# Pentose bisphosphate

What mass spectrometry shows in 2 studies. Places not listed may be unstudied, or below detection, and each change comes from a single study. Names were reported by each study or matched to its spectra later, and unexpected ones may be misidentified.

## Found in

  kidney epithelial cells (Mus musculus)	1 study

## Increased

  intestinal epithelial cells from the proximal small intestine of adult Dars2 fl/fl mice | Dars2 knockout vs control, both Dars2 fl/fl mice given tamoxifen | 57x (n=8)

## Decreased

  Fh1 floxed mouse kidney epithelial cells expressing Cas9 | Fh1 knockout vs Fh1 floxed, both with Cas9 only | 2.8x (n=3)